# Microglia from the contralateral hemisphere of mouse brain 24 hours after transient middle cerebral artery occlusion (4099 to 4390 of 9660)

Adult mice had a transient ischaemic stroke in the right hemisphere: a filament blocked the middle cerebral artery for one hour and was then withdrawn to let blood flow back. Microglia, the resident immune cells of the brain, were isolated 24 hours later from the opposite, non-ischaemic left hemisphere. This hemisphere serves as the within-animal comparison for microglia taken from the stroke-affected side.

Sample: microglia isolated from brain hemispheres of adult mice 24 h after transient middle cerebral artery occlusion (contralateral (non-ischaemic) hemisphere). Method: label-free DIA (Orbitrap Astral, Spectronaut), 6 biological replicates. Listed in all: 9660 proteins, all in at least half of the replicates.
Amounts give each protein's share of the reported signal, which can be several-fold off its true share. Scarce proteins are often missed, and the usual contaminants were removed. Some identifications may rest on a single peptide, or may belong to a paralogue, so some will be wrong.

rank	gene	accession	description	share (ppm)
4099	Rwdd4	Q9CPR1	RWD domain-containing protein 4	22
4100	Myo7a	P97479	Unconventional myosin-VIIa	22
4101	Ep300	B2RWS6	Histone acetyltransferase p300	22
4102	Mrps22	Q9CXW2	Small ribosomal subunit protein mS22	22
4103	Sap130	Q8BIH0	Histone deacetylase complex subunit SAP130	22
4104	Slu7	Q8BHJ9	Pre-mRNA-splicing factor SLU7	22
4105	Clstn1	Q9EPL2	Calsyntenin-1	22
4106	Ctc1	Q5SUQ9	CST complex subunit CTC1	22
4107	Rabif	Q91X96	Guanine nucleotide exchange factor MSS4	22
4108	Pgap4	Q91YV9	GPI-N-acetylgalactosamine transferase PGAP4	22
4109	Ralgapa1	Q6GYP7	Ral GTPase-activating protein subunit alpha-1	22
4110	Usp15	Q8R5H1	Ubiquitin carboxyl-terminal hydrolase 15	22
4111	Ppm1b	P36993	Protein phosphatase 1B	22
4112	Mrpl9	Q99N94	Large ribosomal subunit protein bL9m	22
4113	Dock11	A2AF47	Dedicator of cytokinesis protein 11	22
4114	Kif27	Q7M6Z4	Kinesin-like protein KIF27	22
4115	Suds3	Q8BR65	Sin3 histone deacetylase corepressor complex component SDS3	21
4116	Pacs1	Q8K212	Phosphofurin acidic cluster sorting protein 1	21
4117	Wdr81	Q5ND34	WD repeat-containing protein 81	21
4118	Smyd5	Q3TYX3	Protein-lysine N-trimethyltransferase SMYD5	21
4119	Mknk1	O08605	MAP kinase-interacting serine/threonine-protein kinase 1	21
4120	Agps	Q8C0I1	Alkyldihydroxyacetonephosphate synthase, peroxisomal	21
4121	Aldh1a1	P24549	Aldehyde dehydrogenase 1A1	21
4122	Fgd4	Q91ZT5	FYVE, RhoGEF and PH domain-containing protein 4	21
4123	Rap2b	P61226	Ras-related protein Rap-2b	21
4124	Cdk5rap2	Q8K389	CDK5 regulatory subunit-associated protein 2	21
4125	Ric3	Q8BPM6	Protein RIC-3	21
4126	Bloc1s2	Q9CWG9	Biogenesis of lysosome-related organelles complex 1 subunit 2	21
4127	Mettl14	Q3UIK4	N(6)-adenosine-methyltransferase non-catalytic subunit METTL14	21
4128	Q3TQI7	Q3TQI7	Splicing factor C9orf78 homolog	21
4129	Poll	Q9QXE2	DNA polymerase lambda	21
4130	Eif4g2	Q62448	Eukaryotic translation initiation factor 4 gamma 2	21
4131	Arpin	Q9D0A3	Arpin	21
4132	Tifa	Q793I8	TRAF-interacting protein with FHA domain-containing protein A	21
4133	Trip4	Q9QXN3	Activating signal cointegrator 1	21
4134	Tbc1d5	Q80XQ2	TBC1 domain family member 5	21
4135	Tada1	Q99LM9	Transcriptional adapter 1	21
4136	Cdc42bpa	Q3UU96	Serine/threonine-protein kinase MRCK alpha	21
4137	Uhrf2	Q7TMI3	E3 ubiquitin-protein ligase UHRF2	21
4138	Rps6ka4	Q9Z2B9	Ribosomal protein S6 kinase alpha-4	21
4139	Bak1	O08734	Bcl-2 homologous antagonist/killer	21
4140	Ppm1k	Q8BXN7	Protein phosphatase Mn(2+)-dependent 1K	21
4141	Cdkn1a	P39689	Cyclin-dependent kinase inhibitor 1	21
4142	Elp1	Q7TT37	Elongator complex protein 1	21
4143	Tradd	Q3U0V2	Tumor necrosis factor receptor type 1-associated DEATH domain protein	21
4144	Cntn1	P12960	Contactin-1	21
4145	Nt5dc1	Q8C5P5	5'-nucleotidase domain-containing protein 1	21
4146	Ivns1abp	Q920Q8	Influenza virus NS1A-binding protein homolog	21
4147	Xylb	Q3TNA1	Xylulose kinase	21
4148	Ncor1	Q60974	Nuclear receptor corepressor 1	21
4149	Anapc4	Q91W96	Anaphase-promoting complex subunit 4	21
4150	Atg16l1	Q8C0J2	Autophagy-related protein 16-1	21
4151	Prmt5	Q8CIG8	Protein arginine N-methyltransferase 5	21
4152	Abhd16a	Q9Z1Q2	Phosphatidylserine lipase ABHD16A	21
4153	Vps37b	Q8R0J7	Vacuolar protein sorting-associated protein 37B	21
4154	Cdc42ep4	Q9JM96	Cdc42 effector protein 4	21
4155	Abr	Q5SSL4	Active breakpoint cluster region-related protein	21
4156	Carhsp1	Q9CR86	Calcium-regulated heat stable protein 1	21
4157	Vps13a	Q5H8C4	Intermembrane lipid transfer protein VPS13A	21
4158	Mrpl49	Q9CQ40	Large ribosomal subunit protein mL49	21
4159	Slc35b2	Q91ZN5	Adenosine 3'-phospho 5'-phosphosulfate transporter 1	21
4160	Nemf	Q8CCP0	Ribosome quality control complex subunit NEMF	21
4161	Uqcc1	Q9CWU6	Ubiquinol-cytochrome c reductase complex assembly factor 1	21
4162	Drc7	Q6V3W6	Dynein regulatory complex subunit 7	21
4163	Map2k5	Q9WVS7	Dual specificity mitogen-activated protein kinase kinase 5	21
4164	Ppp1r37	Q8BKR5	Protein phosphatase 1 regulatory subunit 37	21
4165	Coro2b	Q8BH44	Coronin-2B	21
4166	Tmem126a	Q9D8Y1	Transmembrane protein 126A	21
4167	Rxrb	P28704	Retinoic acid receptor RXR-beta	21
4168	Dock10	Q8BZN6	Dedicator of cytokinesis protein 10	21
4169	Ppm1l	Q8BHN0	Protein phosphatase 1L	21
4170	Rdh13	Q8CEE7	Retinol dehydrogenase 13	21
4171	Plekho2	Q8K124	Pleckstrin homology domain-containing family O member 2	21
4172	Ifitm3	Q9CQW9	Interferon-induced transmembrane protein 3	21
4173	Tbl3	Q8C4J7	Transducin beta-like protein 3	21
4174	Adgrl4	Q923X1	Adhesion G protein-coupled receptor L4	21
4175	Serpinb8	O08800	Serpin B8	21
4176	Stab1	Q8R4Y4	Stabilin-1	21
4177	Mocs2	Q9Z224	Molybdopterin synthase sulfur carrier subunit	21
4178	Alkbh3	Q8K1E6	Alpha-ketoglutarate-dependent dioxygenase alkB homolog 3	21
4179	Dkk3	Q9QUN9	Dickkopf-related protein 3	21
4180	Ccdc60	Q8C4J0	Coiled-coil domain-containing protein 60	21
4181	Ggct	Q9D7X8	Gamma-glutamylcyclotransferase	21
4182	Tbcel	Q8C5W3	Tubulin-specific chaperone cofactor E-like protein	21
4183	Cybb	Q61093	NADPH oxidase 2	21
4184	Mrpl53	Q9D1H8	Large ribosomal subunit protein mL53	21
4185	Hp	Q61646	Haptoglobin	21
4186	Aagab	Q8R2R3	Alpha- and gamma-adaptin-binding protein p34	21
4187	Fgf2	P15655	Fibroblast growth factor 2	21
4188	Snx4	Q91YJ2	Sorting nexin-4	21
4189	Arih1	Q9Z1K5	E3 ubiquitin-protein ligase ARIH1	21
4190	Ring1	O35730	E3 ubiquitin-protein ligase RING1	21
4191	Znf12	Q7TSI0	Zinc finger protein 12	21
4192	Nelfcd	Q922L6	Negative elongation factor D	21
4193	Smdt1	Q9DB10	Essential MCU regulator, mitochondrial	21
4194	Me3	Q8BMF3	NADP-dependent malic enzyme, mitochondrial	21
4195	Pou2f2	Q00196	POU domain, class 2, transcription factor 2	21
4196	Vps39	Q8R5L3	Vam6/Vps39-like protein	21
4197	Eif4g1	Q6NZJ6	Eukaryotic translation initiation factor 4 gamma 1	21
4198	Cdk9	Q99J95	Cyclin-dependent kinase 9	21
4199	Nfkbie	O54910	NF-kappa-B inhibitor epsilon	21
4200	Kbtbd11	Q8BNW9	Kelch repeat and BTB domain-containing protein 11	21
4201	Micu2	Q8CD10	Calcium uptake protein 2, mitochondrial	21
4202	Tor1aip2	Q8BYU6	Torsin-1A-interacting protein 2	21
4203	Ccdc127	Q3TC33	Coiled-coil domain-containing protein 127	21
4204	Haus2	Q9CQS9	HAUS augmin-like complex subunit 2	21
4205	Mtnd1	P03888	NADH-ubiquinone oxidoreductase chain 1	21
4206	Isg20	Q9JL16	Interferon-stimulated gene 20 kDa protein	21
4207	Zfpl1	Q9DB43	Zinc finger protein-like 1	21
4208	Fam98a	Q3TJZ6	Protein FAM98A	21
4209	Ndufaf7	Q9CWG8	Protein arginine methyltransferase NDUFAF7, mitochondrial	21
4210	Creg1	O88668	Protein CREG1	21
4211	Stx18	Q8VDS8	Syntaxin-18	21
4212	Ankh	Q9JHZ2	Mineralization regulator ANKH	21
4213	Mia3	Q8BI84	Transport and Golgi organization protein 1 homolog	21
4214	Scyl1	Q9EQC5	N-terminal kinase-like protein	21
4215	Rnf25	Q9QZR0	E3 ubiquitin-protein ligase RNF25	21
4216	Frmd8	Q3UFK8	FERM domain-containing protein 8	21
4217	Vps45	P97390	Vacuolar protein sorting-associated protein 45	21
4218	Ubxn6	Q99PL6	UBX domain-containing protein 6	21
4219	Raet1b	O08603	Retinoic acid early-inducible protein 1-beta	21
4220	Flot2	Q60634	Flotillin-2	21
4221	Ap1g2	O88512	AP-1 complex subunit gamma-like 2	21
4222	Atf7	Q8R0S1	Cyclic AMP-dependent transcription factor ATF-7	21
4223	Cldn1	O88551	Claudin-1	21
4224	Napb	P28663	Beta-soluble NSF attachment protein	21
4225	Pole3	Q9JKP7	DNA polymerase epsilon subunit 3	20
4226	Cd163	Q2VLH6	Scavenger receptor cysteine-rich type 1 protein M130	20
4227	Mcu	Q3UMR5	Calcium uniporter protein, mitochondrial	20
4228	Pak3	Q61036	Serine/threonine-protein kinase PAK 3	20
4229	Txlna	Q6PAM1	Alpha-taxilin	20
4230	Gss	P51855	Glutathione synthetase	20
4231	Gdpd1	Q9CRY7	Lysophospholipase D GDPD1	20
4232	Map2k2	Q63932	Dual specificity mitogen-activated protein kinase kinase 2	20
4233	Rabep1	O35551	Rab GTPase-binding effector protein 1	20
4234	Dpp6	Q9Z218	A-type potassium channel modulatory protein DPP6	20
4235	Gad2	P48320	Glutamate decarboxylase 2	20
4236	Fig4	Q91WF7	Polyphosphoinositide phosphatase	20
4237	Ebpl	Q9D0P0	Emopamil-binding protein-like	20
4238	Adgre1	Q61549	Adhesion G protein-coupled receptor E1	20
4239	Xpot	Q9CRT8	Exportin-T	20
4240	Stfa1	P35175	Stefin-1	20
4241	Vta1	Q9CR26	Vacuolar protein sorting-associated protein VTA1 homolog	20
4242	Plpp1	Q61469	Phospholipid phosphatase 1	20
4243	Gtpbp1	O08582	GTP-binding protein 1	20
4244	Lamc3	Q9R0B6	Laminin subunit gamma-3	20
4245	Irgm2	A0A140LIF8	Immunity-related GTPase family M protein 2	20
4246	Thnsl1	Q8BH55	Threonine synthase-like 1	20
4247	Apoa4	P06728	Apolipoprotein A-IV	20
4248	Aar2	Q9D2V5	Protein AAR2 homolog	20
4249	Tm6sf1	P58749	Transmembrane 6 superfamily member 1	20
4250	Gamt	O35969	Guanidinoacetate N-methyltransferase	20
4251	Syngr3	Q8R191	Synaptogyrin-3	20
4252	Arfgef3	Q3UGY8	Brefeldin A-inhibited guanine nucleotide-exchange protein 3	20
4253	Nhlrc3	Q8CCH2	NHL repeat-containing protein 3	20
4254	Tap2	P36371	Antigen peptide transporter 2	20
4255	Tmprss6	Q9DBI0	Transmembrane protease serine 6	20
4256	Rilpl2	Q99LE1	RILP-like protein 2	20
4257	Mrps10	Q80ZK0	Small ribosomal subunit protein uS10m	20
4258	Ubp1	Q811S7	Upstream-binding protein 1	20
4259	Arfgap3	Q9D8S3	ADP-ribosylation factor GTPase-activating protein 3	20
4260	Dnajb4	Q9D832	DnaJ homolog subfamily B member 4	20
4261	Washc4	Q3UMB9	WASH complex subunit 4	20
4262	Src	P05480	Proto-oncogene tyrosine-protein kinase Src	20
4263	Rpa2	Q62193	Replication protein A 32 kDa subunit	20
4264	Neu1	O35657	Sialidase-1	20
4265	Slc16a6	B1AT66	Monocarboxylate transporter 7	20
4266	Hmox1	P14901	Heme oxygenase 1	20
4267	Akt2	Q60823	RAC-beta serine/threonine-protein kinase	20
4268	Senp7	Q8BUH8	Sentrin-specific protease 7	20
4269	Nop58	Q6DFW4	Nucleolar protein 58	20
4270	Mrpl50	Q8VDT9	Large ribosomal subunit protein mL50	20
4271	Tmem87a	Q8BXN9	Transmembrane protein 87A	20
4272	Flt4	P35917	Vascular endothelial growth factor receptor 3	20
4273	Airim	Q499E6	AFG2-interacting ribosome maturation factor	20
4274	Trim11	Q99PQ2	E3 ubiquitin-protein ligase TRIM11	20
4275	Ferry3	Q91YN0	FERRY endosomal RAB5 effector complex subunit 3	20
4276	Oxr1	Q4KMM3	Oxidation resistance protein 1	20
4277	Arid1b	E9Q4N7	AT-rich interactive domain-containing protein 1B	20
4278	Ranbp10	Q6VN19	Ran-binding protein 10	20
4279	Lrrc7	Q80TE7	Leucine-rich repeat-containing protein 7	20
4280	Fbxl20	Q9CZV8	F-box/LRR-repeat protein 20	20
4281	Pdcd11	Q6NS46	Protein RRP5 homolog	20
4282	Ddrgk1	Q80WW9	DDRGK domain-containing protein 1	20
4283	Zwint	Q9CQU5	Outer kinetochore KNL1 complex subunit ZWINT	20
4284	Yipf4	Q8C407	Protein YIPF4	20
4285	Slc5a5	Q99PN0	Sodium/iodide cotransporter	20
4286	Hfe	P70387	Hereditary hemochromatosis protein homolog	20
4287	Cnn2	Q08093	Calponin-2	20
4288	Commd8	Q9CZG3	COMM domain-containing protein 8	20
4289	Tnr	Q8BYI9	Tenascin-R	20
4290	Crocc2	F6XLV1	Ciliary rootlet coiled-coil protein 2	20
4291	Serhl	Q9EPB5	Serine hydrolase-like protein	20
4292	Mbd3	Q9Z2D8	Methyl-CpG-binding domain protein 3	20
4293	Dvl3	Q61062	Segment polarity protein dishevelled homolog DVL-3	20
4294	Srrm1	Q52KI8	Serine/arginine repetitive matrix protein 1	20
4295	Mrps26	Q80ZS3	Small ribosomal subunit protein mS26	20
4296	Tamm41	Q3TUH1	Phosphatidate cytidylyltransferase, mitochondrial	20
4297	Tmem168	Q91VX9	Transmembrane protein 168	20
4298	Syngr2	O55101	Synaptogyrin-2	20
4299	Med24	Q99K74	Mediator of RNA polymerase II transcription subunit 24	20
4300	Lmcd1	Q8VEE1	LIM and cysteine-rich domains protein 1	20
4301	Rab27b	Q99P58	Ras-related protein Rab-27B	20
4302	Vamp7	P70280	Vesicle-associated membrane protein 7	20
4303	Gmip	Q6PGG2	GEM-interacting protein	20
4304	Rimoc1	Q8BR90	RAB7A-interacting MON1-CCZ1 complex subunit 1	20
4305	Map6	Q7TSJ2	Microtubule-associated protein 6	20
4306	Farp2	Q91VS8	FERM, ARHGEF and pleckstrin domain-containing protein 2	20
4307	Jun	P05627	Transcription factor Jun	20
4308	Jak1	P52332	Tyrosine-protein kinase JAK1	20
4309	Erc2	Q6PH08	ERC protein 2	20
4310	Rptor	Q8K4Q0	Regulatory-associated protein of mTOR	20
4311	Slc2a3	P32037	Solute carrier family 2, facilitated glucose transporter member 3	20
4312	Rpl37	Q9D823	Large ribosomal subunit protein eL37	20
4313	Stmn3	O70166	Stathmin-3	20
4314	Cc2d1b	Q8BRN9	Coiled-coil and C2 domain-containing protein 1B	20
4315	Taf8	Q9EQH4	Transcription initiation factor TFIID subunit 8	20
4316	Timmdc1	Q8BUY5	Complex I assembly factor TIMMDC1, mitochondrial	20
4317	Larp4	Q8BWW4	La-related protein 4	20
4318	Lnpk	Q7TQ95	Endoplasmic reticulum junction formation protein lunapark	20
4319	Spmip7	Q5NC83	Protein SPMIP7	20
4320	Zc3h13	E9Q784	Zinc finger CCCH domain-containing protein 13	20
4321	Vamp2	P63044	Vesicle-associated membrane protein 2	20
4322	Rnf4	Q9QZS2	E3 ubiquitin-protein ligase RNF4	20
4323	Ppil4	Q9CXG3	Peptidyl-prolyl cis-trans isomerase-like 4	20
4324	Plekhf2	Q91WB4	Pleckstrin homology domain-containing family F member 2	20
4325	Ipo9	Q91YE6	Importin-9	20
4326	Hdhd3	Q9CYW4	Haloacid dehalogenase-like hydrolase domain-containing protein 3	20
4327	Bop1	P97452	Ribosome biogenesis protein BOP1	20
4328	Pigt	Q8BXQ2	GPI-anchor transamidase component PIGT	20
4329	Tor1b	Q9ER41	Torsin-1B	20
4330	Znf593	Q9DB42	Zinc finger protein 593	20
4331	Mrpl45	Q9D0Q7	Large ribosomal subunit protein mL45	20
4332	Dtx3l	Q3UIR3	E3 ubiquitin-protein ligase DTX3L	19
4333	Gstm4	Q8R5I6	Glutathione S-transferase Mu 4	19
4334	Ten1	Q9D7K2	CST complex subunit TEN1	19
4335	Mgll	O35678	Monoglyceride lipase	19
4336	Fam120c	Q8C3F2	Constitutive coactivator of PPAR-gamma-like protein 2	19
4337	Pcsk1n	Q9QXV0	ProSAAS	19
4338	Cyld	Q80TQ2	Ubiquitin carboxyl-terminal hydrolase CYLD	19
4339	Phax	Q9JJT9	Phosphorylated adapter RNA export protein	19
4340	Rps6kb2	Q9Z1M4	Ribosomal protein S6 kinase beta-2	19
4341	Fam219b	Q14DQ1	Protein FAM219B	19
4342	Arnt	P53762	Aryl hydrocarbon receptor nuclear translocator	19
4343	Tfeb	Q9R210	Transcription factor EB	19
4344	Map7d1	A2AJI0	MAP7 domain-containing protein 1	19
4345	Rnaseh2c	Q9CQ18	Ribonuclease H2 subunit C	19
4346	Mrto4	Q9D0I8	mRNA turnover protein 4 homolog	19
4347	Prkab1	Q9R078	5'-AMP-activated protein kinase subunit beta-1	19
4348	Nln	Q91YP2	Neurolysin, mitochondrial	19
4349	Nat2	P50295	Arylamine N-acetyltransferase 2	19
4350	Cdk11b	P24788	Cyclin-dependent kinase 11B	19
4351	Spart	Q8R1X6	Spartin	19
4352	Fahd1	Q8R0F8	Oxaloacetate tautomerase FAHD1, mitochondrial	19
4353	Adhfe1	Q8R0N6	Hydroxyacid-oxoacid transhydrogenase, mitochondrial	19
4354	Uimc1	Q5U5Q9	BRCA1-A complex subunit RAP80	19
4355	Itgb3	O54890	Integrin beta-3	19
4356	Wdr70	Q3TWF6	WD repeat-containing protein 70	19
4357	Tubgcp2	Q921G8	Gamma-tubulin complex component 2	19
4358	Znf32	Q80V23	Zinc finger protein 32	19
4359	Dnajc6	Q80TZ3	Auxilin	19
4360	Wdr3	Q8BHB4	WD repeat-containing protein 3	19
4361	Rin2	Q9D684	Ras and Rab interactor 2	19
4362	S100a8	P27005	Protein S100-A8	19
4363	Pir	Q9D711	Pirin	19
4364	Maip1	Q8BHE8	m-AAA protease-interacting protein 1, mitochondrial	19
4365	Exosc2	Q8VBV3	Exosome complex component RRP4	19
4366	Trmu	Q9DAT5	Mitochondrial tRNA-specific 2-thiouridylase 1	19
4367	Sun1	Q9D666	SUN domain-containing protein 1	19
4368	Tars3	Q8BLY2	Threonine--tRNA ligase 2, cytoplasmic	19
4369	Pacc1	Q9D771	Proton-activated chloride channel	19
4370	Polr2i	P60898	DNA-directed RNA polymerase II subunit RPB9	19
4371	Mad2l1	Q9Z1B5	Mitotic spindle assembly checkpoint protein MAD2A	19
4372	Exosc9	Q9JHI7	Exosome complex component RRP45	19
4373	Zpr1	Q62384	Zinc finger protein ZPR1	19
4374	Vps53	Q8CCB4	Vacuolar protein sorting-associated protein 53 homolog	19
4375	Mpp7	Q8BVD5	MAGUK p55 subfamily member 7	19
4376	Itpr1	P11881	Inositol 1,4,5-trisphosphate-gated calcium channel ITPR1	19
4377	Gsdma	Q9EST1	Gasdermin-A	19
4378	Ppp4r1	Q8K2V1	Serine/threonine-protein phosphatase 4 regulatory subunit 1	19
4379	Riok1	Q922Q2	Serine/threonine-protein kinase RIO1	19
4380	Them4	Q3UUI3	Acyl-coenzyme A thioesterase THEM4	19
4381	Mrpl24	Q9CQ06	Large ribosomal subunit protein uL24m	19
4382	Dock7	Q8R1A4	Dedicator of cytokinesis protein 7	19
4383	Recql5	Q8VID5	ATP-dependent DNA helicase Q5	19
4384	Otx2	P80206	Homeobox protein OTX2	19
4385	Herc4	Q6PAV2	Probable E3 ubiquitin-protein ligase HERC4	19
4386	Atxn1l	P0C7T6	Ataxin-1-like	19
4387	Bclaf3	A2AG58	BCLAF1 and THRAP3 family member 3	19
4388	Yipf5	Q9EQQ2	Protein YIPF5	19
4389	Nes	Q6P5H2	Nestin	19
4390	Srpra	Q9DBG7	Signal recognition particle receptor subunit alpha	19